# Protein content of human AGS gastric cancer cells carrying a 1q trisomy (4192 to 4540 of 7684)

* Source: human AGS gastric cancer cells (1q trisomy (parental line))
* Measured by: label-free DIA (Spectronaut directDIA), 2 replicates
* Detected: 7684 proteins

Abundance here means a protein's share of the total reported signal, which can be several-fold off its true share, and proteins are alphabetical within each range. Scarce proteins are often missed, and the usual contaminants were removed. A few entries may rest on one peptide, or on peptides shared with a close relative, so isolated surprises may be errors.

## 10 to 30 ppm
symbol	protein
ABHD14B	Putative protein-lysine deacylase ABHD14B
ABL2	Tyrosine-protein kinase ABL2
ABR	Active breakpoint cluster region-related protein
ACBD5	Acyl-CoA-binding domain-containing protein 5
ACYP1	Acylphosphatase-1
ADA	Adenosine deaminase
ADAM15	Disintegrin and metalloproteinase domain-containing protein 15
AFG2A	ATPase family gene 2 protein homolog A
AFG2B	ATPase family gene 2 protein homolog B
AHCYL2	Adenosylhomocysteinase 3
AJUBA	LIM domain-containing protein ajuba
AKTIP	AKT-interacting protein
ALDH1A3	Retinaldehyde dehydrogenase 3
ALG1	Chitobiosyldiphosphodolichol beta-mannosyltransferase
ALG11	GDP-Man:Man(3)GlcNAc(2)-PP-Dol alpha-1,2-mannosyltransferase
AMZ2	Archaemetzincin-2
ANAPC13	Anaphase-promoting complex subunit 13
ANAPC5	Anaphase-promoting complex subunit 5
ANKRD28	Serine/threonine-protein phosphatase 6 regulatory ankyrin repeat subunit A
ANKS1A	Ankyrin repeat and SAM domain-containing protein 1A
AP1S2	AP-1 complex subunit sigma-2
ARAF	Serine/threonine-protein kinase A-Raf
ARFIP2	Arfaptin-2
ARHGAP29	Rho GTPase-activating protein 29
ARL6IP4	ADP-ribosylation factor-like protein 6-interacting protein 4
ASAP2	Arf-GAP with SH3 domain, ANK repeat and PH domain-containing protein 2
ASF1A	Histone chaperone ASF1A
ASMTL	Probable bifunctional dTTP/UTP pyrophosphatase/methyltransferase protein
ATF7IP	Activating transcription factor 7-interacting protein 1
ATG7	Ubiquitin-like modifier-activating enzyme ATG7
ATXN1	Ataxin-1
ATXN3	Ataxin-3
B3GNT3	N-acetyllactosaminide beta-1,3-N-acetylglucosaminyltransferase 3
B4GAT1	Beta-1,4-glucuronyltransferase 1
BBLN	Bublin coiled-coil protein
BRD1	Bromodomain-containing protein 1
C2CD5	C2 domain-containing protein 5
CAPN7	Calpain-7
CASKIN2	Caskin-2
CBX8	Chromobox protein homolog 8
CCDC137	Coiled-coil domain-containing protein 137
CCDC150	Coiled-coil domain-containing protein 150
CCM2	Cerebral cavernous malformations 2 protein
CCZ1B/CCZ1	Vacuolar fusion protein CCZ1 homolog B
CDC25A	M-phase inducer phosphatase 1
CDC37L1	Hsp90 co-chaperone Cdc37-like 1
CETN2	Centrin-2
CFAP298	Cilia- and flagella-associated protein 298
CHAF1A	Chromatin assembly factor 1 subunit A
CHD2	Chromodomain-helicase-DNA-binding protein 2
CHI3L1	Chitinase-3-like protein 1
CHMP6	Charged multivesicular body protein 6
CHMP7	Charged multivesicular body protein 7
CHN1	N-chimaerin
CHURC1	Protein Churchill
CIAO2A	Cytosolic iron-sulfur assembly component 2A
CLEC3B	Tetranectin
CMTM6	CKLF-like MARVEL transmembrane domain-containing protein 6
CMTM7	CKLF-like MARVEL transmembrane domain-containing protein 7
CNOT8	CCR4-NOT transcription complex subunit 8
COA3	Cytochrome c oxidase assembly factor 3 homolog, mitochondrial
COG5	Conserved oligomeric Golgi complex subunit 5
COPRS	Coordinator of PRMT5 and differentiation stimulator
COPS7B	COP9 signalosome complex subunit 7b
CRYZL1	Quinone oxidoreductase-like protein 1
CXorf38	Uncharacterized protein CXorf38
CYP2R1	Vitamin D 25-hydroxylase
DAGLB	Diacylglycerol lipase-beta
DCAF6	DDB1- and CUL4-associated factor 6
DENND10	DENN domain-containing protein 10
DERPC	Decreased expression in renal and prostate cancer protein
DESI1	Desumoylating isopeptidase 1
DHRS2	Dehydrogenase/reductase SDR family member 2, mitochondrial
DLG3	Disks large homolog 3
DMAC2L	ATP synthase subunit s, mitochondrial
DMXL2	DmX-like protein 2
DNMT3A	DNA (cytosine-5)-methyltransferase 3A
DPH1	2-(3-amino-3-carboxypropyl)histidine synthase subunit 1
DPY19L1	Protein C-mannosyl-transferase DPY19L1
DST	Dystonin
DUS2	tRNA-dihydrouridine(20) synthase [NAD(P)+]-like
DYNLT3	Dynein light chain Tctex-type 3
EEFSEC	Selenocysteine-specific elongation factor
EHD2	EH domain-containing protein 2
ERG28	Ergosterol biosynthetic protein 28 homolog
ERI1	3'-5' exoribonuclease 1
ESS2	Splicing factor ESS-2 homolog
FAM111A	Serine protease FAM111A
FAM135A	Protein FAM135A
FANCD2	Fanconi anemia group D2 protein
FARS2	Phenylalanine--tRNA ligase, mitochondrial
FCF1	rRNA-processing protein FCF1 homolog
FIRRM	FIGNL1-interacting regulator of recombination and mitosis
FOCAD	Focadhesin
FOXJ2	Forkhead box protein J2
FOXK2	Forkhead box protein K2
FTSJ1	tRNA (cytidine(32)/guanosine(34)-2'-O)-methyltransferase
FUT4	Alpha-(1,3)-fucosyltransferase 4
FUT8	Alpha-(1,6)-fucosyltransferase
FZD2	Frizzled-2
GALNT4	Polypeptide N-acetylgalactosaminyltransferase 4
GALT	Galactose-1-phosphate uridylyltransferase
GATC	Glutamyl-tRNA(Gln) amidotransferase subunit C, mitochondrial
GCDH	Glutaryl-CoA dehydrogenase, mitochondrial
GCFC2	Intron Large complex component GCFC2
GCH1	GTP cyclohydrolase 1
GDAP1	Ganglioside-induced differentiation-associated protein 1
GINS2	DNA replication complex GINS protein PSF2
GLE1	mRNA export factor GLE1
GLT8D1	Glycosyltransferase 8 domain-containing protein 1
GMPR	GMP reductase 1
GPRC5C	G-protein coupled receptor family C group 5 member C
GPX2	Glutathione peroxidase 2
GTPBP10	GTP-binding protein 10
H3C1	Histone H3.1
HACD2	Very-long-chain (3R)-3-hydroxyacyl-CoA dehydratase 2
HACL1	2-hydroxyacyl-CoA lyase 1
HGSNAT	Heparan-alpha-glucosaminide N-acetyltransferase
HMG20A	High mobility group protein 20A
HOOK1	Protein Hook homolog 1
HSDL1	Inactive hydroxysteroid dehydrogenase-like protein 1
IFI35	Interferon-induced 35 kDa protein
INTS10	Integrator complex subunit 10
INTS12	Integrator complex subunit 12
INTS4	Integrator complex subunit 4
ISG20	Interferon-stimulated gene 20 kDa protein
ITPKB	Inositol-trisphosphate 3-kinase B
ITPR1	Inositol 1,4,5-trisphosphate-gated calcium channel ITPR1
KALRN	Kalirin
KCMF1	E3 ubiquitin-protein ligase KCMF1
KCT2	Keratinocyte-associated transmembrane protein 2
KCTD15	BTB/POZ domain-containing protein KCTD15
KDM2A	Lysine-specific demethylase 2A
KIF3A	Kinesin-like protein KIF3A
KMT2C	Histone-lysine N-methyltransferase 2C
KNOP1	Lysine-rich nucleolar protein 1
KTI12	Protein KTI12 homolog
LIPA	Lysosomal acid lipase/cholesteryl ester hydrolase
LMBRD1	Lysosomal cobalamin transport escort protein LMBD1
LPIN2	Phosphatidate phosphatase LPIN2
LRSAM1	E3 ubiquitin-protein ligase LRSAM1
MAP4K5	Mitogen-activated protein kinase kinase kinase kinase 5
MARK2	Serine/threonine-protein kinase MARK2
MCM3AP	Germinal-center associated nuclear protein
MCRIP1	Mapk-regulated corepressor-interacting protein 1
MED18	Mediator of RNA polymerase II transcription subunit 18
MED23	Mediator of RNA polymerase II transcription subunit 23
MED25	Mediator of RNA polymerase II transcription subunit 25
MED4	Mediator of RNA polymerase II transcription subunit 4
METTL5	rRNA N(6)-adenosine-methyltransferase METTL5
MGLL	Monoglyceride lipase
MGMT	Methylated-DNA--protein-cysteine methyltransferase
MICU2	Calcium uptake protein 2, mitochondrial
MIEN1	Migration and invasion enhancer 1
MIER1	Mesoderm induction early response protein 1
MINPP1	Multiple inositol polyphosphate phosphatase 1
MIOS	GATOR2 complex protein MIOS
MISP3	Uncharacterized protein MISP3
MOCS3	Adenylyltransferase and sulfurtransferase MOCS3
MRM1	rRNA methyltransferase 1, mitochondrial
MRPL33	Large ribosomal subunit protein bL33m
MRPS14	Small ribosomal subunit protein uS14m
MRPS21	Small ribosomal subunit protein bS21m
MRTFA	Myocardin-related transcription factor A
MT-CO1	Cytochrome c oxidase subunit 1
MT-ND6	NADH-ubiquinone oxidoreductase chain 6
MTFR2	Mitochondrial fission regulator 2
MTG1	Mitochondrial ribosome-associated GTPase 1
MTMR1	Phosphatidylinositol-3-phosphate phosphatase MTMR1
NADSYN1	Glutamine-dependent NAD(+) synthetase
NAGLU	Alpha-N-acetylglucosaminidase
NAT14	Probable N-acetyltransferase 14
NAXD	ATP-dependent (S)-NAD(P)H-hydrate dehydratase
NBAS	NBAS subunit of NRZ tethering complex
NCKIPSD	NCK-interacting protein with SH3 domain
NDC1	Nucleoporin NDC1
NEDD9	Enhancer of filamentation 1
NFRKB	Nuclear factor related to kappa-B-binding protein
NFYA	Nuclear transcription factor Y subunit alpha
NHERF2	Na(+)/H(+) exchange regulatory cofactor NHE-RF2
NHSL3	NHS-like protein 3
NME7	Nucleoside diphosphate kinase homolog 7
NMRAL1	NmrA-like family domain-containing protein 1
NPEPL1	Probable aminopeptidase NPEPL1
NR2C2AP	Nuclear receptor 2C2-associated protein
NRM	Nurim
NSMCE4A	Non-structural maintenance of chromosomes element 4 homolog A
NUDT19	Acyl-coenzyme A diphosphatase NUDT19
NUDT3	Diphosphoinositol polyphosphate phosphohydrolase 1
OARD1	ADP-ribose glycohydrolase OARD1
OCRL	Inositol polyphosphate 5-phosphatase OCRL
OLR1	Oxidized low-density lipoprotein receptor 1
ORC4	Origin recognition complex subunit 4
ORC5	Origin recognition complex subunit 5
OTUD4	OTU domain-containing protein 4
OTULIN	Ubiquitin thioesterase otulin
PAK1	Serine/threonine-protein kinase PAK 1
PAM16	Mitochondrial import inner membrane translocase subunit TIM16
PARG	Poly(ADP-ribose) glycohydrolase
PDCD2	Programmed cell death protein 2
PDE4D	3',5'-cyclic-AMP phosphodiesterase 4D
PDF	Peptide deformylase, mitochondrial
PEX11B	Peroxisomal membrane protein 11B
PEX3	Peroxisomal biogenesis factor 3
PEX5	Peroxisomal targeting signal 1 receptor
PGGT1B	Geranylgeranyl transferase type-1 subunit beta
PHLDA2	Pleckstrin homology-like domain family A member 2
PHRF1	PHD and RING finger domain-containing protein 1
PIGT	GPI-anchor transamidase component PIGT
PIK3C3	Phosphatidylinositol 3-kinase catalytic subunit type 3
PIK3CB	Phosphatidylinositol 4,5-bisphosphate 3-kinase catalytic subunit beta isoform
PIP5K1A	Phosphatidylinositol 4-phosphate 5-kinase type-1 alpha
PLD6	Mitochondrial cardiolipin hydrolase
PLEK2	Pleckstrin-2
POFUT2	GDP-fucose protein O-fucosyltransferase 2
POLD3	DNA polymerase delta subunit 3
POLR2I	DNA-directed RNA polymerase II subunit RPB9
POLR3A	DNA-directed RNA polymerase III subunit RPC1
POLR3C	DNA-directed RNA polymerase III subunit RPC3
POLRMT	DNA-directed RNA polymerase, mitochondrial
POP7	Ribonuclease P protein subunit p20
PPDPF	Pancreatic progenitor cell differentiation and proliferation factor
PPFIA1	Liprin-alpha-1
PPFIBP1	Liprin-beta-1
PPM1H	Protein phosphatase 1H
PPP4R2	Serine/threonine-protein phosphatase 4 regulatory subunit 2
PPP6R2	Serine/threonine-protein phosphatase 6 regulatory subunit 2
PROSER2	Proline and serine-rich protein 2
PTER	N-acetyltaurine hydrolase
PTGR2	Prostaglandin reductase 2
PTS	6-pyruvoyl tetrahydrobiopterin synthase
PTTG1IP	Pituitary tumor-transforming gene 1 protein-interacting protein
PXDC1	PX domain-containing protein 1
PXK	PX domain-containing protein kinase-like protein
PXMP2	Peroxisomal membrane protein 2
RAB11FIP5	Rab11 family-interacting protein 5
RAB20	Ras-related protein Rab-20
RAB4A	Ras-related protein Rab-4A
RAB8B	Ras-related protein Rab-8B
RAD9A	Cell cycle checkpoint control protein RAD9A
RALGAPA1	Ral GTPase-activating protein subunit alpha-1
RBCK1	RanBP-type and C3HC4-type zinc finger-containing protein 1
RBM12B	RNA-binding protein 12B
RBM33	RNA-binding protein 33
RCC1L	RCC1-like G exchanging factor-like protein
RCOR3	REST corepressor 3
RDH14	Retinol dehydrogenase 14
RFC1	Replication factor C subunit 1
RFK	Riboflavin kinase
RHBDD2	Rhomboid domain-containing protein 2
RHOBTB3	Rho-related BTB domain-containing protein 3
RHOT1	Mitochondrial Rho GTPase 1
RING1	E3 ubiquitin-protein ligase RING1
RIOK3	Serine/threonine-protein kinase RIO3
RIPOR1	Rho family-interacting cell polarization regulator 1
RLIG1	RNA ligase 1
RMDN3	Regulator of microtubule dynamics protein 3
RNF170	E3 ubiquitin-protein ligase RNF170
RNF214	RING finger protein 214
RPS19BP1	Active regulator of SIRT1
RPUSD2	Pseudouridylate synthase RPUSD2
RRN3	RNA polymerase I-specific transcription initiation factor RRN3
RUSC1	AP-4 complex accessory subunit RUSC1
SAMD4B	Protein Smaug homolog 2
SBF1	Myotubularin-related protein 5
SCAMP1	Secretory carrier-associated membrane protein 1
SCOC	Short coiled-coil protein
SDC1	Syndecan-1
SERPINF1	Pigment epithelium-derived factor
SETDB2	Histone-lysine N-methyltransferase SETDB2
SFT2D2	Vesicle transport protein SFT2B
SFT2D3	Vesicle transport protein SFT2C
SGPP1	Sphingosine-1-phosphate phosphatase 1
SGTB	Small glutamine-rich tetratricopeptide repeat-containing protein beta
SHPRH	E3 ubiquitin-protein ligase SHPRH
SIRT1	NAD-dependent protein deacetylase sirtuin-1
SIRT5	NAD-dependent protein deacylase sirtuin-5, mitochondrial
SLC1A3	Excitatory amino acid transporter 1
SLC25A15	Mitochondrial ornithine transporter 1
SLC4A2	Anion exchange protein 2
SLC5A6	Sodium-dependent multivitamin transporter
SLC66A3	Solute carrier family 66 member 3
SLC7A7	Y+L amino acid transporter 1
SMARCD3	SWI/SNF-related matrix-associated actin-dependent regulator of chromatin subfamily D member 3
SMPDL3B	Acid sphingomyelinase-like phosphodiesterase 3b
SNRNP27	U4/U6.U5 small nuclear ribonucleoprotein 27 kDa protein
SNX18	Sorting nexin-18
SRPK2	SRSF protein kinase 2
STAU2	Double-stranded RNA-binding protein Staufen homolog 2
STEEP1	STING ER exit protein
STK4	Serine/threonine-protein kinase 4
STX16	Syntaxin-16
STXBP5	Syntaxin-binding protein 5
SUGP1	SURP and G-patch domain-containing protein 1
SUN1	SUN domain-containing protein 1
SYNPO	Synaptopodin
SYTL2	Synaptotagmin-like protein 2
TAF9B	Transcription initiation factor TFIID subunit 9B
TAOK1	Serine/threonine-protein kinase TAO1
TARBP1	tRNA (guanosine(18)-2'-O)-methyltransferase TARBP1
TATDN1	Deoxyribonuclease TATDN1
TAX1BP1	Tax1-binding protein 1
TBC1D24	TBC1 domain family member 24
TBC1D5	TBC1 domain family member 5
TBPL1	TATA box-binding protein-like 1
TELO2	Telomere length regulation protein TEL2 homolog
TIMM17B	Mitochondrial import inner membrane translocase subunit Tim17-B
TIMM29	Mitochondrial import inner membrane translocase subunit Tim29
TLE1	Transducin-like enhancer protein 1
TLE3	Transducin-like enhancer protein 3
TMED3	Transmembrane emp24 domain-containing protein 3
TNFAIP8	Tumor necrosis factor alpha-induced protein 8
TOM1L2	TOM1-like protein 2
TP53BP2	Apoptosis-stimulating of p53 protein 2
TRAPPC2/TRAPPC2B	Trafficking protein particle complex subunit 2
TRIM47	E3 ubiquitin-protein ligase TRIM47
TRIQK	Triple QxxK/R motif-containing protein
TRMT2A	tRNA (uracil-5-)-methyltransferase homolog A
TRMT5	tRNA (guanine(37)-N(1))-methyltransferase
TRUB1	Pseudouridylate synthase TRUB1
TSC22D1	TSC22 domain family protein 1
TUBGCP4	Gamma-tubulin complex component 4
TUFT1	Tuftelin
UBE2G2	Ubiquitin-conjugating enzyme E2 G2
UBR1	E3 ubiquitin-protein ligase UBR1
URGCP	Up-regulator of cell proliferation
USP12/USP46	Ubiquitin carboxyl-terminal hydrolase 12
USP28	Ubiquitin carboxyl-terminal hydrolase 28
USP3	Ubiquitin carboxyl-terminal hydrolase 3
USP9Y	Ubiquitin carboxyl-terminal hydrolase 9Y
VMA22	Vacuolar ATPase assembly protein VMA22
VPS36	Vacuolar protein-sorting-associated protein 36
VPS41	Vacuolar protein sorting-associated protein 41 homolog
VWA1	von Willebrand factor A domain-containing protein 1
WAPL	Wings apart-like protein homolog
WBP2	WW domain-binding protein 2
WDR45B	WD repeat domain phosphoinositide-interacting protein 3
XPA	DNA repair protein complementing XP-A cells
XPNPEP3	Xaa-Pro aminopeptidase 3
XXYLT1	Xyloside xylosyltransferase 1
YIPF2	Protein YIPF2
YIPF3	Protein YIPF3
ZBTB8OS	Protein archease
ZCCHC3	Zinc finger CCHC domain-containing protein 3
ZFP36L2	mRNA decay activator protein ZFP36L2
ZFPL1	Zinc finger protein-like 1
ZMIZ2	Zinc finger MIZ domain-containing protein 2
ZMYM4	Zinc finger MYM-type protein 4
ZNF888	Zinc finger protein 888